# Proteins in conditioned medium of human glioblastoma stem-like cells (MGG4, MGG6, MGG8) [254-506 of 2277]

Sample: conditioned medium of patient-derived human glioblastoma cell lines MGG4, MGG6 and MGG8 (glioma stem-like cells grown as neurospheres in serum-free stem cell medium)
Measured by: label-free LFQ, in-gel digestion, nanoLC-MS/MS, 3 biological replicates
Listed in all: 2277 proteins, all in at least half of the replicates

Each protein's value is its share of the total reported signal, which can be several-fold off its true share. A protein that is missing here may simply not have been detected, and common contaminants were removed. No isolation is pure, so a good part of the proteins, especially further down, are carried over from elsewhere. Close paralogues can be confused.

Activator of 90 kDa heat shock protein ATPase homolog 1 (AHSA1): 0.076%, known location: cytoplasm and cytosol; Importin-7 (IPO7): 0.076%, known location: cytoplasm and nucleus; Procollagen-lysine,2-oxoglutarate 5-dioxygenase 1 (PLOD1): 0.076%, known location: rough endoplasmic reticulum membrane; Y-box-binding protein 1 (YBX1): 0.076%, known location: cytoplasm and nucleus; Collagen alpha-2(IV) chain (COL4A2): 0.075%, known location: secreted and extracellular space; T-complex protein 1 subunit gamma (CCT3): 0.075%, known location: cytoplasm; Microtubule-associated protein RP/EB family member 1 (MAPRE1): 0.075%, known location: cytoplasm and cytoskeleton; Receptor-type tyrosine-protein phosphatase zeta (PTPRZ1): 0.074%, known location: cell membrane and secreted; Phosphopentomutase (PGM2): 0.074%, known location: cytoplasm and cytosol; Calcyclin-binding protein (CACYBP): 0.073%, known location: nucleus and cytoplasm; Protein RCC2 (RCC2): 0.073%, known location: nucleus and nucleolus; Heat shock protein 105 kDa (HSPH1): 0.073%, known location: cytoplasm; Tubulin-specific chaperone A (TBCA): 0.072%, known location: cytoplasm and cytoskeleton; Acyl-CoA-binding protein (DBI): 0.072%, known location: endoplasmic reticulum and Golgi; Branched-chain-amino-acid aminotransferase, cytosolic (BCAT1): 0.071%, known location: cytoplasm; Lysosomal alpha-glucosidase (GAA): 0.071%, known location: lysosome; Thioredoxin (TXN): 0.071%, known location: nucleus and cytoplasm; Cadherin-2 (CDH2): 0.071%, known location: cell membrane and sarcolemma; Adipocyte enhancer-binding protein 1 (AEBP1): 0.071%, known location: secreted and cytoplasm; Aldo-keto reductase family 1 member A1 (AKR1A1): 0.071%, known location: cytoplasm and cytosol; CD109 antigen (CD109): 0.069%, known location: cell membrane; DNA replication licensing factor MCM6 (MCM6): 0.069%, known location: nucleus and chromosome; Heat shock protein beta-1 (HSPB1): 0.068%, known location: cytoplasm and nucleus; Histidine--tRNA ligase, cytoplasmic (HARS1): 0.068%, known location: cytoplasm.
Ezrin (EZR): 0.068%, known location: apical cell membrane and cell projection; NAD(P)H-hydrate epimerase (NAXE): 0.068%, known location: mitochondrion and secreted; Collagen triple helix repeat-containing protein 1 (CTHRC1): 0.067%, known location: secreted and extracellular space; Proteasome subunit beta type-2 (PSMB2): 0.067%, known location: cytoplasm and nucleus; K7X924: 0.067%; Fumarate hydratase, mitochondrial (FH): 0.067%, known location: mitochondrion and cytoplasm; 14-3-3 protein theta (YWHAQ): 0.067%, known location: cytoplasm; Inorganic pyrophosphatase (PPA1): 0.066%, known location: cytoplasm; Nuclear migration protein nudC (NUDC): 0.066%, known location: cytoplasm and cytoskeleton; Thimet oligopeptidase (THOP1): 0.065%, known location: cytoplasm; Angiopoietin-related protein 7 (ANGPTL7): 0.065%, known location: secreted; Acidic leucine-rich nuclear phosphoprotein 32 family member A (ANP32A): 0.065%, known location: nucleus and cytoplasm; Kinesin-1 heavy chain (KIF5B): 0.065%, known location: cytoplasm and cytoskeleton; Thrombospondin-1 (THBS1): 0.065%, known location: secreted and cell surface; Beta-Ala-His dipeptidase (CNDP1): 0.064%, detected in 2 of 3, known location: secreted; Glutathione S-transferase omega-1 (GSTO1): 0.064%, known location: cytoplasm and cytosol; Large ribosomal subunit protein uL10 (RPLP0/RPLP0P6): 0.064%, known location: nucleus and cytoplasm; High mobility group protein B1 (HMGB1): 0.064%, known location: nucleus and chromosome; Proteasome subunit alpha type-3 (PSMA3): 0.064%, known location: cytoplasm and nucleus; T-complex protein 1 subunit epsilon (CCT5): 0.063%, known location: cytoplasm and cytoskeleton; Macrophage migration inhibitory factor (MIF): 0.063%, known location: secreted and cytoplasm; 72 kDa type IV collagenase (MMP2): 0.062%, known location: secreted and extracellular space; Beta-hexosaminidase subunit beta (HEXB): 0.062%, known location: lysosome and cytoplasmic vesicle; Neuronal cell adhesion molecule (NRCAM): 0.062%, known location: cell membrane and cell projection.
T-complex protein 1 subunit zeta (CCT6A): 0.061%, known location: cytoplasm; Glucosidase 2 subunit beta (PRKCSH): 0.061%, known location: endoplasmic reticulum; Phosphoserine phosphatase (PSPH): 0.061%, known location: cytoplasm and cytosol; Protein-L-isoaspartate(D-aspartate) O-methyltransferase (PCMT1): 0.061%, known location: cytoplasm and cytosol; Glypican-1 (GPC1): 0.061%, known location: cell membrane and endosome; AP-2 complex subunit beta (AP2B1): 0.061%, known location: cell membrane and membrane; Tropomyosin alpha-3 chain (TPM3): 0.06%, known location: cytoplasm and cytoskeleton; Translationally-controlled tumor protein (TPT1): 0.06%, known location: cytoplasm; Carbonyl reductase [NADPH] 1 (CBR1): 0.06%, known location: cytoplasm; Proliferating cell nuclear antigen (PCNA): 0.06%, known location: nucleus; Proteasome subunit alpha type-4 (PSMA4): 0.059%, known location: cytoplasm and nucleus; K7XLN0: 0.059%; Ferritin heavy chain (FTH1): 0.059%, known location: cytoplasm and lysosome; Superoxide dismutase [Cu-Zn] (SOD1): 0.059%, known location: cytoplasm and nucleus; K7X3I4: 0.059%; Adenylyl cyclase-associated protein 1 (CAP1): 0.059%, known location: cell membrane; Chloride intracellular channel protein 4 (CLIC4): 0.059%, known location: cytoplasm and cytoskeleton; Translin-associated protein X (TSNAX): 0.058%, known location: cytoplasm and perinuclear region; K7XAA0: 0.058%; Proteasome subunit beta type-7 (PSMB7): 0.058%, known location: cytoplasm and nucleus; Cytosol aminopeptidase (LAP3): 0.058%, known location: cytoplasm; 26S proteasome non-ATPase regulatory subunit 1 (PSMD1): 0.058%; Hydroxymethylglutaryl-CoA synthase, cytoplasmic (HMGCS1): 0.058%, known location: cytoplasm; Ribosome-binding protein 1 (RRBP1): 0.057%, known location: endoplasmic reticulum.
Complement component 1 Q subcomponent-binding protein, mitochondrial (C1QBP): 0.057%, known location: mitochondrion and nucleus; Heterogeneous nuclear ribonucleoproteins C1/C2 (HNRNPC/HNRNPCL4/HNRNPCL1/…): 0.057%, known location: nucleus; Transmembrane glycoprotein NMB (GPNMB): 0.057%, detected in 2 of 3, known location: cell membrane and melanosome membrane; E3 ubiquitin-protein ligase HUWE1 (HUWE1): 0.057%, known location: cytoplasm and nucleus; Cholinesterase (BCHE): 0.056%, known location: secreted; Bleomycin hydrolase (BLMH): 0.056%, known location: cytoplasm and cytoplasmic granule; Thioredoxin domain-containing protein 5 (TXNDC5): 0.056%, known location: endoplasmic reticulum; ADP-sugar pyrophosphatase (NUDT5): 0.056%, known location: nucleus; 14-3-3 protein beta/alpha (YWHAB): 0.056%, known location: cytoplasm and melanosome; Small ribosomal subunit protein RACK1 (RACK1): 0.055%, known location: cell membrane and cytoplasm; K7X3K2: 0.055%; Adenylate kinase 2, mitochondrial (AK2): 0.055%, known location: mitochondrion; Phosphoglucomutase-1 (PGM1): 0.055%, known location: cytoplasm; 116 kDa U5 small nuclear ribonucleoprotein component (EFTUD2): 0.055%, known location: nucleus; Neogenin (NEO1): 0.054%, known location: cell membrane; Hydroxyacyl-coenzyme A dehydrogenase, mitochondrial (HADH): 0.054%, known location: mitochondrion; Peptidyl-prolyl cis-trans isomerase FKBP1A (FKBP1A): 0.054%, known location: cytoplasm and cytosol; Ubiquitin-conjugating enzyme E2 N (UBE2N): 0.054%; Proteasome subunit beta type-6 (PSMB6): 0.054%, known location: cytoplasm and nucleus; 10 kDa heat shock protein, mitochondrial (HSPE1): 0.053%, known location: mitochondrion; Lamina-associated polypeptide 2, isoform alpha (TMPO): 0.053%, known location: nucleus and chromosome; Chloride intracellular channel protein 1 (CLIC1): 0.053%, known location: nucleus and cytoplasm; Proteasome subunit beta type-3 (PSMB3): 0.053%, known location: cytoplasm and nucleus; Actin-related protein 2/3 complex subunit 2 (ARPC2): 0.053%, known location: cytoplasm and cytoskeleton.
Valine--tRNA ligase (VARS1): 0.052%; Reticulocalbin-1 (RCN1): 0.052%, known location: endoplasmic reticulum; Peptidyl-prolyl cis-trans isomerase FKBP4 (FKBP4): 0.051%, known location: cytoplasm and cytosol; Thioredoxin domain-containing protein 17 (TXNDC17): 0.051%, known location: cytoplasm; ATP-dependent RNA helicase A (DHX9): 0.051%, known location: nucleus and nucleoplasm; Ubiquitin-conjugating enzyme E2 variant 2 (UBE2V2): 0.051%; Single-stranded DNA-binding protein, mitochondrial (SSBP1): 0.05%, known location: mitochondrion; Isopentenyl-diphosphate Delta-isomerase 1 (IDI1): 0.05%, known location: peroxisome; Serine/threonine-protein phosphatase 2A 65 kDa regulatory subunit A alpha isoform (PPP2R1A): 0.05%, known location: cytoplasm and nucleus; Xaa-Pro dipeptidase (PEPD): 0.05%; FACT complex subunit SPT16 (SUPT16H): 0.05%, known location: nucleus and chromosome; Microtubule-actin cross-linking factor 1, isoforms 1/2/3/4/5 (MACF1): 0.05%, known location: cytoplasm and cytoskeleton; Galectin-1 (LGALS1): 0.049%, known location: secreted and extracellular space; Myosin-10 (MYH10): 0.049%, known location: cell projection and lamellipodium; Ubiquitin-conjugating enzyme E2 L3 (UBE2L3): 0.049%, known location: nucleus and cytoplasm; Heterogeneous nuclear ribonucleoprotein K (HNRNPK): 0.049%, known location: cytoplasm and nucleus; Crk-like protein (CRKL): 0.049%; NSFL1 cofactor p47 (NSFL1C): 0.049%, known location: nucleus and Golgi; Splicing factor U2AF 65 kDa subunit (U2AF2): 0.049%, known location: nucleus; Lamin-B2 (LMNB2): 0.048%, known location: nucleus; Transgelin-2 (TAGLN2): 0.048%; Desmoglein-2 (DSG2): 0.048%, known location: cell membrane and cell junction; Gamma-glutamylcyclotransferase (GGCT): 0.048%; Leucine--tRNA ligase, cytoplasmic (LARS1): 0.048%, known location: cytoplasm.
Cell surface glycoprotein MUC18 (MCAM): 0.048%, known location: membrane; Beta-hexosaminidase subunit alpha (HEXA): 0.047%, known location: lysosome; Succinyl-CoA:3-ketoacid coenzyme A transferase 1, mitochondrial (OXCT1): 0.047%, known location: mitochondrion; Exportin-T (XPOT): 0.047%, known location: nucleus and cytoplasm; Peroxiredoxin-4 (PRDX4): 0.047%, known location: cytoplasm and endoplasmic reticulum; Coatomer subunit alpha (COPA): 0.046%, known location: cytoplasm and Golgi; BTB/POZ domain-containing protein KCTD12 (KCTD12): 0.046%, detected in 2 of 3, known location: presynaptic cell membrane and postsynaptic cell membrane; Small ribosomal subunit protein uS2 (RPSA): 0.046%, known location: cell membrane and cytoplasm; Serpin B6 (SERPINB6): 0.046%, known location: cytoplasm; Adapter SH3BGRL (SH3BGRL): 0.046%, known location: cytoplasm and cytosol; K7XZ32: 0.046%; Very-long-chain (3R)-3-hydroxyacyl-CoA dehydratase 3 (HACD3): 0.046%, known location: endoplasmic reticulum; K7XL49: 0.046%; Lysine--tRNA ligase (KARS1): 0.045%, known location: cytoplasm and cytosol; DNA-dependent protein kinase catalytic subunit (PRKDC): 0.045%, known location: nucleus and nucleolus; Histone H2A.J (H2AJ): 0.045%, known location: nucleus and chromosome; Superoxide dismutase [Mn], mitochondrial (SOD2): 0.045%, known location: mitochondrion; Citrate synthase, mitochondrial (CS): 0.045%, known location: mitochondrion; Transcription intermediary factor 1-beta (TRIM28): 0.045%, known location: nucleus; Collagen alpha-2(XI) chain (COL11A2): 0.044%, known location: secreted and extracellular space; S-adenosylmethionine synthase isoform type-2 (MAT2A): 0.044%; Protein CDV3 homolog (CDV3): 0.044%, known location: cytoplasm; F-actin-capping protein subunit alpha-2 (CAPZA2): 0.044%; Apolipoprotein D (APOD): 0.043%, known location: secreted.
Eukaryotic translation initiation factor 3 subunit A (EIF3A): 0.043%, known location: cytoplasm; Aminoacylase-1 (ACY1): 0.043%, known location: cytoplasm; Ran-specific GTPase-activating protein (RANBP1): 0.043%; Laminin subunit alpha-5 (LAMA5): 0.043%, known location: secreted and extracellular space; Follistatin-related protein 1 (FSTL1): 0.043%, known location: secreted; Proteasome adapter and scaffold protein ECM29 (ECPAS): 0.043%, known location: endoplasmic reticulum and endosome; Large ribosomal subunit protein uL11 (RPL12): 0.043%, known location: cytoplasm; Large ribosomal subunit protein uL1 (RPL10A): 0.042%, known location: cytoplasm; Cofilin-2 (CFL2): 0.042%, known location: nucleus and cytoplasm; Ribonucleoside-diphosphate reductase large subunit (RRM1): 0.042%, known location: cytoplasm; Quinone oxidoreductase PIG3 (TP53I3): 0.042%; Proteasome activator complex subunit 2 (PSME2): 0.042%; Attractin (ATRN): 0.042%, known location: cell membrane and secreted; D-dopachrome decarboxylase (DDT/DDTL): 0.042%, known location: cytoplasm; Ubiquitin carboxyl-terminal hydrolase 7 (USP7): 0.042%, known location: nucleus and cytoplasm; Hexokinase-1 (HK1): 0.042%, known location: mitochondrion and cytoplasm; Histone H2B type 2-E (H2BC21/H2BC3/H2BC17/…): 0.041%, known location: nucleus and chromosome; Structural maintenance of chromosomes protein 3 (SMC3): 0.041%, known location: nucleus and chromosome; Ras-related protein Rab-11B (RAB11B/RAB11A): 0.04%, known location: recycling endosome membrane and cytoplasmic vesicle; Protein mago nashi homolog 2 (MAGOHB): 0.04%, known location: nucleus; UV excision repair protein RAD23 homolog B (RAD23B): 0.04%, known location: nucleus and cytoplasm; Ubiquitin carboxyl-terminal hydrolase 5 (USP5): 0.04%, known location: cytoplasm and stress granule; Aspartyl aminopeptidase (DNPEP): 0.04%, known location: cytoplasm; K7X914: 0.04%.
Elongation factor 1-beta (EEF1B): 0.04%; Coronin-1C (CORO1C): 0.04%, known location: cell membrane and cell projection; K7X8Q2: 0.04%; Radixin (RDX): 0.04%, known location: cell membrane and cytoplasm; Glutamine synthetase (GLUL): 0.039%, known location: cytoplasm and cytosol; Septin-9 (SEPTIN9): 0.039%, known location: cytoplasm and cytoskeleton; Histone-binding protein RBBP7 (RBBP7): 0.039%, known location: nucleus; Phosphoacetylglucosamine mutase (PGM3): 0.039%; Vacuolar protein sorting-associated protein 35 (VPS35): 0.039%, known location: cytoplasm and membrane; Programmed cell death 6-interacting protein (PDCD6IP): 0.039%, known location: cytoplasm and cytosol; Structural maintenance of chromosomes protein 1A (SMC1A): 0.039%, known location: nucleus and chromosome; Nicotinate-nucleotide pyrophosphorylase [carboxylating] (QPRT): 0.038%, detected in 2 of 3; Vacuolar protein sorting-associated protein 26A (VPS26A): 0.038%, known location: cytoplasm and endosome membrane; Tubulin--tyrosine ligase-like protein 12 (TTLL12): 0.038%, known location: cytoplasm and midbody; Glutamate dehydrogenase 1, mitochondrial (GLUD1): 0.038%, known location: mitochondrion and endoplasmic reticulum; ELAV-like protein 1 (ELAVL1): 0.038%, known location: cytoplasm and nucleus; 3-ketoacyl-CoA thiolase, mitochondrial (ACAA2): 0.037%, known location: mitochondrion; Actin, alpha cardiac muscle 1 (ACTC1/ACTA1): 0.037%, known location: cytoplasm and cytoskeleton; Stress-induced-phosphoprotein 1 (STIP1): 0.037%, known location: cytoplasm and nucleus; Prostaglandin F2 receptor negative regulator (PTGFRN): 0.037%, known location: endoplasmic reticulum and Golgi; Insulin-like growth factor-binding protein 2 (IGFBP2): 0.037%, known location: secreted; CYFIP-related Rac1 interactor B (CYRIB): 0.037%, known location: membrane and mitochondrion; Stathmin (STMN1): 0.037%, known location: cytoplasm and cytoskeleton; N-alpha-acetyltransferase 25, NatB auxiliary subunit (NAA25): 0.037%, known location: cytoplasm.
SUMO-conjugating enzyme UBC9 (UBE2I): 0.037%, known location: nucleus and cytoplasm; Peptidyl-prolyl cis-trans isomerase FKBP3 (FKBP3): 0.037%, known location: nucleus; Actin-related protein 2 (ACTR2): 0.036%, known location: cytoplasm and cytoskeleton; S-methyl-5'-thioadenosine phosphorylase (MTAP): 0.036%, known location: cytoplasm and nucleus; Transportin-1 (TNPO1): 0.036%, known location: cytoplasm and nucleus; Proteasome activator complex subunit 1 (PSME1): 0.036%; Actin-related protein 3 (ACTR3): 0.036%, known location: cytoplasm and cytoskeleton; RNA-binding protein RO60 (RO60): 0.036%, known location: cytoplasm; Uroporphyrinogen decarboxylase (UROD): 0.036%, known location: cytoplasm and cytosol; K7X963: 0.036%; Thioredoxin-like protein 1 (TXNL1): 0.036%, known location: cytoplasm and nucleus; Aminoacyl tRNA synthase complex-interacting multifunctional protein 1 (AIMP1): 0.035%, known location: nucleus and cytoplasm; Chronophin (PDXP): 0.035%, known location: cytoplasm and cytosol; 4-trimethylaminobutyraldehyde dehydrogenase (ALDH9A1): 0.035%, known location: cytoplasm and cytosol; Splicing factor 3A subunit 1 (SF3A1): 0.035%, known location: nucleus; Nascent polypeptide-associated complex subunit alpha (NACA): 0.035%, known location: cytoplasm and nucleus; DNA replication licensing factor MCM4 (MCM4): 0.035%, known location: nucleus and chromosome; Ubiquitin carboxyl-terminal hydrolase 14 (USP14): 0.035%, known location: cytoplasm and cell membrane; Cysteine--tRNA ligase, cytoplasmic (CARS1): 0.035%, known location: cytoplasm; Insulin-degrading enzyme (IDE): 0.035%, known location: cytoplasm and cytosol; Dihydrolipoyl dehydrogenase, mitochondrial (DLD): 0.035%, known location: mitochondrion and nucleus; DNA replication licensing factor MCM7 (MCM7): 0.035%, known location: nucleus and chromosome; Nardilysin (NRDC): 0.035%, known location: mitochondrion and cell projection; RNA-binding motif protein, X chromosome (RBMX): 0.034%, known location: nucleus.
K7X8F7: 0.034%; Low molecular weight phosphotyrosine protein phosphatase (ACP1): 0.034%, known location: cytoplasm; Chromobox protein homolog 3 (CBX3): 0.034%, known location: nucleus; Elongation factor 1-delta (EEF1D): 0.034%, known location: nucleus; Heterogeneous nuclear ribonucleoprotein F (HNRNPF): 0.034%, known location: nucleus and nucleoplasm; Cleavage and polyadenylation specificity factor subunit 5 (NUDT21): 0.034%, known location: nucleus and cytoplasm; 14 kDa phosphohistidine phosphatase (PHPT1): 0.034%, known location: cytoplasm; Serine/threonine-protein phosphatase 2A activator (PTPA): 0.033%, known location: cytoplasm and nucleus; DNA replication licensing factor MCM5 (MCM5): 0.033%, known location: nucleus and chromosome; Eukaryotic translation initiation factor 4 gamma 1 (EIF4G1): 0.033%, known location: cytoplasm and nucleus; Eukaryotic translation initiation factor 2 subunit 3 (EIF2S3/EIF2S3B): 0.033%, known location: cytoplasm and cytosol; PITH domain-containing protein 1 (PITHD1): 0.033%, known location: cytoplasm; Spermine synthase (SMS): 0.033%; Poly(rC)-binding protein 1 (PCBP1): 0.033%, known location: nucleus and cytoplasm; NIF3-like protein 1 (NIF3L1): 0.033%, known location: cytoplasm and nucleus; Inactive tyrosine-protein kinase 7 (PTK7): 0.033%, known location: membrane and cell junction; Tubulin-specific chaperone D (TBCD): 0.033%, known location: cell junction and tight junction; Splicing factor, proline- and glutamine-rich (SFPQ): 0.033%, known location: nucleus and cytoplasm; Glutamine amidotransferase-like class 1 domain-containing protein 3, mitochondrial (GATD3): 0.033%, known location: mitochondrion; K7X8P8: 0.032%; Peptidyl-prolyl cis-trans isomerase FKBP9 (FKBP9): 0.032%, known location: endoplasmic reticulum; Coatomer subunit beta (COPB1): 0.032%, known location: cytoplasm and Golgi; Glycogen debranching enzyme (AGL): 0.032%, known location: cytoplasm; Rho-associated protein kinase 2 (ROCK2): 0.032%, known location: cytoplasm and cell membrane.
Protein CutA (CUTA): 0.032%; N-acetylneuraminate-9-phosphate synthase (NANS): 0.032%; Aminopeptidase B (RNPEP): 0.032%, known location: secreted; E3 ubiquitin-protein ligase UBR4 (UBR4): 0.032%, known location: cytoplasm and cytoskeleton; Serine hydroxymethyltransferase, cytosolic (SHMT1): 0.032%, known location: cytoplasm; Insulin-like growth factor-binding protein 7 (IGFBP7): 0.032%, known location: secreted; Receptor-type tyrosine-protein phosphatase F (PTPRF): 0.031%, known location: membrane; Pre-mRNA-processing-splicing factor 8 (PRPF8): 0.031%, known location: nucleus; Complement C4-B (C4B): 0.031%, known location: secreted and synapse; RuvB-like 2 (RUVBL2): 0.031%, known location: nucleus and nucleoplasm; Dynactin subunit 1 (DCTN1): 0.031%, known location: cytoplasm and cytoskeleton; Protein arginine N-methyltransferase 1 (PRMT1): 0.031%, known location: nucleus and nucleoplasm; ATP-dependent RNA helicase DDX1 (DDX1): 0.031%, known location: nucleus and cytoplasm.